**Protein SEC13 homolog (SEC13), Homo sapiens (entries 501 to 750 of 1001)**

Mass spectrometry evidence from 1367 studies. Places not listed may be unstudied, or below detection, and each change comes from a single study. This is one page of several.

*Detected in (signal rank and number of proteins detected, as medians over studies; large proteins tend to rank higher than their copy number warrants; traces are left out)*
SU.86.86 cells: rank 1700 of 7900 (1 study)
COR-L24 cells: rank 1800 of 8500 (1 study)
CD4+ T cells: rank 1700 of 7700 (3 studies, 1100 to 1900)
HCT116 cells: rank 1400 of 5300 (33 studies, middle half 1000 to 1700)
KM12SM cells: rank 1600 of 6700 (1 study)
TEX cells: rank 1600 of 6800 (1 study)
Caco-2 cells: rank 1300 of 4900 (6 studies, 510 to 1500)
esophagus: rank 1200 of 4000 (4 studies, 560 to 1900)
22Rv1 cells: rank 1400 of 5100 (6 studies, 950 to 1800)
skin tumor: rank 1600 of 6500 (1 study)
epiretinal membrane: rank 660 of 1200 (1 study)
activated CD4+ T cells: rank 1100 of 3400 (1 study)
skin: rank 1100 of 3400 (9 studies, middle half 970 to 1500)
regulatory T cells: rank 1100 of 3100 (1 study)
stem cell-derived islets: rank 1300 of 4700 (1 study)
colon: rank 1300 of 4300 (7 studies, 680 to 2000)
Caco-2 cells (Homo sapiens with Severe acute respiratory syndrome coronavirus 2): rank 1400 of 5100 (4 studies, 1000 to 1900)
CFPAC-1 cells: rank 920 of 2200 (2 studies, 830 to 1000)
BT-549 cells: rank 1500 of 5900 (4 studies, 900 to 2200)
A549 cells (Homo sapiens with Influenza A virus): rank 1700 of 7100 (4 studies, 670 to 2700)
Calu-3 cells (Homo sapiens with Severe acute respiratory syndrome coronavirus 2): rank 1700 of 7400 (4 studies, 1600 to 2500)
Capan-2 cells: rank 960 of 2400 (3 studies, 850 to 1000)
alveolar type 2 epithelial cells: rank 1000 of 2600 (1 study)
LGG275 astrocytoma cells: rank 1400 of 5300 (1 study)
Huh1 cells: rank 1500 of 5900 (2 studies, 1400 to 1600)
AML blasts: rank 1500 of 5800 (2 studies, 1000 to 2000)
embryonic stem cells: rank 1700 of 7100 (6 studies, 910 to 3800)
HGEK-16 gingival keratinocytes (Homo sapiens with Aggregatibacter aphrophilus with Aggregatibacter actinomycetemcomitans): rank 1100 of 3300 (1 study)
Hs 578T cells: rank 1500 of 5600 (2 studies, 1300 to 1700)
iPSC-derived macrophages: rank 1300 of 4500 (4 studies, 660 to 1400)
SK-N-BE(2) cells (Homo sapiens with Human alphaherpesvirus 3): rank 1500 of 5600 (1 study)
stem cell-derived cerebral organoids: rank 1500 of 5600 (1 study)
endometrium: rank 1300 of 4000 (1 study)
LM2 cells: rank 1700 of 7400 (1 study)
MKN cells: rank 940 of 2200 (1 study)
subcutaneous adipose tissue: rank 1100 of 3100 (4 studies, 980 to 1300)
CD34+ hematopoietic stem/progenitor cells: rank 1700 of 7000 (1 study)
neuroepithelial stem cells: rank 1100 of 3200 (1 study)
chronic lymphocytic leukemia cells: rank 1200 of 3800 (3 studies, 1200 to 1300)
lung: rank 1300 of 4000 (8 studies, middle half 1000 to 1500)
HFFF-TERT fibroblasts (Homo sapiens with Human betaherpesvirus 5): rank 1700 of 7000 (2 studies, 1600 to 1800)
OV231 cells: rank 1700 of 7200 (1 study)
MOLT-4 cells: rank 1500 of 5600 (2 studies, 1400 to 1600)
OCI-AML2 cells: rank 1500 of 5200 (2 studies, 1400 to 1500)
HEK293T cells (Homo sapiens with Human immunodeficiency virus 2): rank 600 of 890 (1 study)
pericytes (Homo sapiens with Severe acute respiratory syndrome coronavirus 2): rank 1600 of 6500 (1 study)
SU-DIPGXIII cells: rank 1000 of 2600 (1 study)
HPDE cells: rank 1000 of 2500 (1 study)
myospheres: rank 1000 of 2500 (1 study)
iPSC-derived microglia: rank 1400 of 4800 (4 studies, 670 to 1800)
synovial membrane: rank 1700 of 7000 (1 study)
iPSC-derived astrocytes: rank 1700 of 6800 (4 studies, 920 to 3100)
T cells: rank 1300 of 3900 (6 studies, 590 to 1500)
fibroblasts (Homo sapiens with Murine respirovirus): rank 1700 of 7300 (1 study)
differentiated neural progenitor cells: rank 1600 of 5900 (1 study)
conventional CD4+ T cells: rank 1100 of 3000 (1 study)
spleen: rank 1200 of 3200 (1 study)
HCCLM3 cells: rank 1600 of 5800 (1 study)
bone marrow plasma cells: rank 1400 of 4900 (2 studies, 1300 to 1500)
anterior lens capsule: rank 1500 of 5500 (1 study)
iPSC-derived podocytes: rank 1200 of 3400 (1 study)
U937 cells: rank 1500 of 5400 (6 studies, 1000 to 1800)
BT-474 cells: rank 1600 of 5800 (4 studies, 650 to 1800)
SUIT-2 cells: rank 990 of 2300 (2 studies, 920 to 1100)
placental villi (Homo sapiens with Zika virus): rank 1200 of 3200 (1 study)
kidney: rank 1200 of 3200 (7 studies, 860 to 1400)
T-ALL cells: rank 1400 of 4800 (2 studies, 940 to 1900)
CHLA-266 cells: rank 1100 of 2700 (1 study)
RKO cells: rank 1500 of 5200 (9 studies, middle half 1400 to 1800)
SKOV3-IP1 cells: rank 1700 of 6300 (1 study)
293T cells (Homo sapiens with Severe acute respiratory syndrome coronavirus 2): rank 1800 of 7600 (1 study)
skin-derived mast cells: rank 1300 of 4100 (1 study)
exocrine pancreas parenchyma: rank 1600 of 5900 (1 study)
T24 cells: rank 1400 of 4400 (4 studies, 1100 to 1700)
MCF7-TR cells: rank 1200 of 3100 (1 study)
tonsil: rank 1500 of 5000 (1 study)
RMG-1 cells: rank 1100 of 2500 (1 study)
BxPC-3 cells: rank 1000 of 2400 (1 study)
pancreatic tumor stroma: rank 930 of 1900 (1 study)
liver spheroids: rank 1300 of 3600 (2 studies, 820 to 1700)
sperm: rank 1400 of 4500 (6 studies, 1100 to 3000)
CA1 region of hippocampus: rank 1600 of 5300 (1 study)
A549 cells (Homo sapiens with Human adenovirus C serotype 5): rank 1600 of 5600 (1 study)
hCMEC/D3 cells: rank 1600 of 5500 (2 studies, 1400 to 1700)
monocytes (Homo sapiens with Zika virus): rank 1100 of 2800 (1 study)
diffuse intrinsic pontine glioma cells: rank 1200 of 3300 (1 study)
pancreatic stroma: rank 1600 of 5300 (1 study)
esophageal epithelium: rank 1100 of 2500 (1 study)
HPAC cells: rank 1100 of 2400 (3 studies, 890 to 1200)
UMRC-2 cells: rank 1100 of 2400 (1 study)
occipital cortex: rank 1300 of 3800 (1 study)
PEO1 cells: rank 1700 of 6300 (1 study)
white matter: rank 1800 of 6900 (1 study)
macrophages: rank 1300 of 3600 (2 studies, 990 to 1600)
tear fluid: rank 1200 of 3000 (5 studies, 970 to 1500)
colon submucosa/wall: rank 1200 of 3000 (1 study)
cultured breast cell line: rank 1800 of 6900 (1 study)
glioblastoma stem cells: rank 1200 of 2900 (2 studies, 770 to 1600)
CD8+ T cell clones: rank 1200 of 2800 (1 study)
CD8+ T cells: rank 1100 of 2600 (3 studies, 900 to 1700)
T2 cells: rank 1500 of 4700 (1 study)
OE33 cells: rank 1500 of 4600 (2 studies, 1200 to 1800)
A431/CCKBR cells: rank 1300 of 3500 (1 study)
uterine fluid: rank 1100 of 2400 (1 study)
colon cancer cells: rank 1700 of 6100 (1 study)
bladder cancer cell lines: rank 1600 of 4900 (1 study)
colorectal cancer organoids: rank 1800 of 6200 (3 studies, 1300 to 2700)
Flp-In T-REx 293 cells: rank 2100 of 8300 (1 study)
HBLAK cells: rank 1100 of 2400 (1 study)
WM-266-4 cells: rank 1100 of 2500 (1 study)
iPS cells: rank 1400 of 3800 (4 studies, 1100 to 2000)
lymphoblastoid cells: rank 1400 of 3600 (2 studies, 1100 to 1600)
cardiac organoids: rank 1600 of 5200 (2 studies, 1500 to 1800)
LNCaP AI cells: rank 1900 of 6700 (1 study)
SiHa cells (Homo sapiens with Human papillomavirus type 16): rank 1400 of 3900 (1 study)
blood neutrophils: rank 1400 of 3800 (9 studies, middle half 1300 to 1400)
nasal epithelium ALI culture: rank 1500 of 4300 (1 study)
MDA-MB-436 cells: rank 920 of 1600 (1 study)
adrenal gland: rank 1800 of 6300 (3 studies, 1500 to 2300)
BPH1 cells: rank 910 of 1600 (1 study)
epidermis of skin equivalent: rank 1400 of 3700 (1 study)
ovary: rank 1400 of 3600 (2 studies)
KMS-34 cells: rank 1600 of 4700 (1 study)
midbrain organoids: rank 1500 of 4400 (2 studies, 1200 to 1900)
THP-1 macrophages (Homo sapiens with Vaccinia virus): rank 2000 of 7200 (1 study)
A375R cells: rank 1700 of 5600 (1 study)
peripheral blood mononuclear cells: rank 1800 of 6300 (3 studies, 1200 to 2400)
DLD-1 cells: rank 1400 of 3800 (9 studies, middle half 1300 to 1800)
astrocytes (Homo sapiens with Severe acute respiratory syndrome coronavirus 2): rank 1700 of 5600 (1 study)
H1688 cells: rank 1100 of 2200 (1 study)
nasal epithelium ALI culture (Homo sapiens with Severe acute respiratory syndrome coronavirus 2): rank 1500 of 4300 (1 study)
Calu-3 cells: rank 2000 of 7400 (2 studies, 1900 to 2200)
cortical neurons: rank 1100 of 2200 (1 study)
cortical organoids: rank 1600 of 4900 (4 studies, 950 to 1900)
upper respiratory tract swabs (Homo sapiens with Severe acute respiratory syndrome coronavirus 2): rank 820 of 1200 (1 study)
THP-1 cells (Homo sapiens with Mycobacterium marinum): rank 1300 of 3100 (1 study)
liver metastasis: rank 2000 of 7000 (1 study)
HaCaT cells (Homo sapiens with Human alphaherpesvirus 1): rank 1800 of 5800 (1 study)
pancreatic β-like cell spheroids: rank 1200 of 2400 (1 study)
KYSE-270 cells: rank 2200 of 8300 (1 study)
MO3.13 cells: rank 1100 of 2000 (3 studies, 720 to 1300)
AC16 cells (Homo sapiens with Severe acute respiratory syndrome coronavirus 2): rank 1600 of 4400 (1 study)
H1792 cells: rank 1300 of 2900 (1 study)
monocytes: rank 1300 of 3000 (3 studies, 1100 to 1400)
gingival crevicular fluid (Homo sapiens with microbial community): rank 1200 of 2500 (1 study)
astrocytes (Homo sapiens with Human immunodeficiency virus 1 with Severe acute respiratory syndrome coronavirus 2): rank 1800 of 5600 (1 study)
glioma stem cells: rank 2000 of 7000 (3 studies, 920 to 4400)
cervical squamous cell carcinoma cells: rank 1900 of 6300 (1 study)
intermediate monocytes: rank 1500 of 4100 (1 study)
amnion: rank 1100 of 2100 (1 study)
right atrial appendage: rank 1500 of 3900 (1 study)
kidney tubulointerstitium: rank 2000 of 6800 (1 study)
melanoma tumor: rank 1300 of 2700 (1 study)
triple-negative breast cancer cells: rank 1200 of 2300 (1 study)
urothelial tumoroids: rank 1500 of 3800 (1 study)
platelets: rank 1400 of 3500 (5 studies, 420 to 2200)
bone marrow mesenchymal stem cells: rank 1800 of 5500 (2 studies, 1700 to 1900)
pheochromocytoma cells: rank 1500 of 3600 (1 study)
podocytes: rank 1200 of 2400 (1 study)
OE19 cells: rank 1400 of 3200 (1 study)
NCI-H660 cells: rank 2400 of 9500 (1 study)
dorsolateral prefrontal cortex: rank 1300 of 2800 (1 study)
iPSC-derived cardiomyocyte differentiation culture: rank 1600 of 4400 (1 study)
3D intestinal model (Homo sapiens with Entamoeba histolytica): rank 860 of 1200 (1 study)
N/TERT-1 keratinocytes: rank 2000 of 6900 (1 study)
differentiated neurons: rank 1400 of 3200 (1 study)
HK-2 cells (Homo sapiens with Severe acute respiratory syndrome coronavirus 2): rank 1600 of 4300 (1 study)
MDA-MB-231-LM2 cells: rank 1800 of 5600 (1 study)
ileum: rank 1500 of 3500 (1 study)
RD cells (Homo sapiens with Enterovirus A71): rank 1300 of 2600 (1 study)
oral squamous cell carcinoma: rank 1700 of 4600 (1 study)
IGROV1 cells: rank 1800 of 5200 (1 study)
KM12 cells: rank 2000 of 6700 (1 study)
small airway: rank 1300 of 2600 (1 study)
Ishikawa cells: rank 1800 of 5400 (2 studies, 850 to 2800)
DU145 cells: rank 2000 of 6200 (2 studies, 1600 to 2300)
limbal epithelial stem cells: rank 1600 of 4100 (1 study)
NLF cells: rank 1500 of 3600 (1 study)
TT cells: rank 2300 of 8100 (1 study)
embryoid bodies: rank 2100 of 7200 (1 study)
rectal cancer: rank 1600 of 4000 (1 study)
SW1463 cells: rank 2300 of 8600 (1 study)
JSQ-3 cells: rank 1400 of 3300 (1 study)
thyroid: rank 1100 of 2000 (2 studies, 920 to 1400)
epithelium overlying fibroblastic foci: rank 1300 of 2500 (1 study)
SCC61 cells: rank 1500 of 3300 (1 study)
low-grade serous ovarian carcinoma cell lines: rank 1900 of 5500 (1 study)
kidney cortex: rank 1800 of 4600 (2 studies, 970 to 2500)
premotor cortex: rank 1600 of 3700 (1 study)
sputum: rank 1100 of 1800 (1 study)
dermal microvascular endothelial cells: rank 2100 of 6700 (2 studies, 1300 to 2900)
VM-Cub-1 cells: rank 1300 of 2400 (1 study)
left ventricle: rank 1800 of 5000 (5 studies, 1500 to 2500)
SW1710 cells: rank 1300 of 2500 (1 study)
epidermal keratinocytes: rank 1200 of 2100 (2 studies, 440 to 2000)
myocardium: rank 2000 of 6000 (1 study)
VCaP cells: rank 2100 of 6300 (2 studies, 1900 to 2200)
PNT1A cells: rank 1900 of 5300 (1 study)
thrombus: rank 1300 of 2300 (1 study)
prostate: rank 1300 of 2500 (3 studies, 960 to 1900)
urothelial tumor cells: rank 1600 of 3700 (1 study)
visceral adipose tissue: rank 1300 of 2300 (3 studies, 1100 to 1300)
EBC-1 cells: rank 1900 of 5000 (2 studies, 1000 to 2700)
neutrophils: rank 1500 of 3100 (4 studies, 940 to 1600)
seminal vesicle: rank 1100 of 1800 (1 study)
CD4+ CAR-T cells: rank 1900 of 5100 (1 study)
hippocampus: rank 1800 of 4700 (2 studies, 1700 to 2000)
monocyte-derived dendritic cells: rank 1200 of 2100 (1 study)
OMM2.3 cells: rank 1500 of 3300 (1 study)
skull: rank 1600 of 3300 (1 study)
tumor interstitial fluid: rank 1300 of 2200 (1 study)
anus: rank 1400 of 2600 (1 study)
H292 cells: rank 1100 of 1700 (1 study)
LNCaP-abl cells: rank 1200 of 1900 (1 study)
Hep3B2.1-7 cells: rank 2200 of 6600 (1 study)
distal colon: rank 1100 of 1600 (1 study)
medulloblastoma: rank 2400 of 7700 (2 studies, 1200 to 3700)
ReN-derived astrocytes: rank 1300 of 2300 (1 study)
entorhinal cortex: rank 1900 of 4800 (1 study)
SF188 cells: rank 1500 of 2800 (1 study)
adrenal medulla: rank 1400 of 2400 (1 study)
UPMD2 cells: rank 1600 of 3200 (1 study)
bone marrow reticulocytes: rank 1200 of 1700 (1 study)
hippocampal graft (Homo sapiens with Mus musculus): rank 2400 of 7600 (1 study)
K029A cells: rank 2300 of 6600 (1 study)
NCI-H292 cells: rank 1300 of 2000 (1 study)
Mast97 cells: rank 2600 of 8700 (1 study)
metastatic tumor: rank 1300 of 2100 (1 study)
HCT-15 cells: rank 2200 of 5900 (2 studies, 1600 to 2800)
pleura: rank 2100 of 5500 (1 study)
CHME3 cells: rank 1700 of 3800 (1 study)
cardiac microtissue: rank 1600 of 3300 (1 study)
TIG-3 cells: rank 2300 of 6700 (1 study)
nasal mucosa: rank 1800 of 4000 (1 study)
left atrium: rank 2100 of 5300 (1 study)
MAST109 cells: rank 2700 of 8700 (1 study)
dentate gyrus: rank 2000 of 4900 (1 study)
tumor: rank 2300 of 6200 (1 study)
aortic valve: rank 1800 of 3800 (1 study)
oocytes: rank 1300 of 1900 (1 study)
cancer cell lines: rank 2500 of 6900 (2 studies, 1900 to 3000)
D283 Med cells: rank 2900 of 9600 (1 study)
osteosarcoma cells: rank 2500 of 7100 (1 study)
sonicate fluid: rank 1600 of 2700 (1 study)
appendix: rank 1300 of 2000 (1 study)
HLE-B3 cells: rank 2100 of 4600 (1 study)
kidney tubules: rank 2100 of 5000 (1 study)
testis: rank 1900 of 3900 (2 studies, 1000 to 2700)
prefrontal cortex: rank 2800 of 8500 (1 study)
NBL-S cells: rank 1900 of 3900 (1 study)